== Rgl1 – Ral guanine nucleotide dissociation stimulator-like 1 in Mus musculus ==

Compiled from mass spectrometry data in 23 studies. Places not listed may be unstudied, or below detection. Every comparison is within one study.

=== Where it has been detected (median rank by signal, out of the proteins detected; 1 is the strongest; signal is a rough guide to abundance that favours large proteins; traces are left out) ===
cardiomyocytes | #510 of 910 (1 study)
subcutaneous adipose tissue | #2700 of 8700 (1 study)
visceral adipose tissue | #2700 of 8700 (1 study)
testis | #3000 of 8900 (2 studies, 1600 to 4400)
glomeruli | #4100 of 9700 (1 study)
brown adipose tissue | #3800 of 7900 (1 study)
liver | #4200 of 8100 (2 studies, 980 to 7300)
kidney glomerulus | #4300 of 8800 (1 study)
splenic red pulp macrophages | #3900 of 6400 (1 study)
kidney tubules | #3900 of 6100 (2 studies, 3600 to 4200)
cerebral cortex | #4700 of 7900 (2 studies, 4100 to 5200)
hippocampus | #4600 of 7900 (2 studies, 4600 to 4700)
kidney | #6300 of 11000 (1 study)
MIN6 cells | #5600 of 8300 (1 study)
brain | #6600 of 9700 (2 studies, 6200 to 7000)

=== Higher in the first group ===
Compound 27 Elovl1 inhibitor (5 days) vs vehicle, in cytoplasmic fraction of bone marrow cells from INR leukemic mice co-cultured with bone marrow endothelial cells: 5.9-fold (n=3)
Compound 27 Elovl1 inhibitor (7 days) vs vehicle, in membrane fraction of bone marrow cells from INR leukemic mice co-cultured with bone marrow endothelial cells: 1.7-fold (n=3)
LPS (10 ng/ml, 24 h) vs untreated, in bone marrow-derived macrophages differentiated in vitro with M-CSF from C57BL/6J mice: 4.2-fold (n=4)
Kdm5b knockout pool vs wild type, in immortalized adult-derived mouse microglial (IMG) cells: 1.5-fold (n=3)
450 mOsm/l medium vs 350 mOsm/l control, both at 37 °C, in quiescent primary lung fibroblasts from mice, grown to confluence in culture: 1.5-fold (n=2)
32 °C vs 37 °C, both in 350 mOsm/l medium, in quiescent primary lung fibroblasts from mice, grown to confluence in culture: 1.5-fold (n=2)
LPS (100 ng/ml, 24 h) vs untrained, in macrophages differentiated in culture from mouse Hoxb8 progenitors with M-CSF: 2.6-fold (n=4)
poly(I:C) (10 µg/ml, 24 h) vs untrained, in macrophages differentiated in culture from mouse Hoxb8 progenitors with M-CSF: 2.2-fold (n=4)

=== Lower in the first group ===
LPS plus dexamethasone vs LPS alone (24 h), in bone marrow-derived macrophages differentiated in vitro with M-CSF from C57BL/6J mice: 6-fold (n=4)

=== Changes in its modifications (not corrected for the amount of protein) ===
S520 phosphorylation (Q60695): Fgfr2 lacking exon 18 overexpression vs GFP, in mouse NMuMG mammary epithelial cells stably expressing the indicated construct: quantified only in Fgfr2-dE18 (n=4)
S520 phosphorylation (Q60695): Fgfr2 lacking exon 18 vs full-length Fgfr2, in mouse NMuMG mammary epithelial cells stably expressing the indicated construct: quantified only in Fgfr2-dE18 (n=4)
S520 phosphorylation (Q60695): Fgfr2 lacking exon 18 fused to Bicc1 vs full-length Fgfr2 fused to Bicc1, in mouse NMuMG mammary epithelial cells stably expressing the indicated construct: 1.8-fold higher (n=3)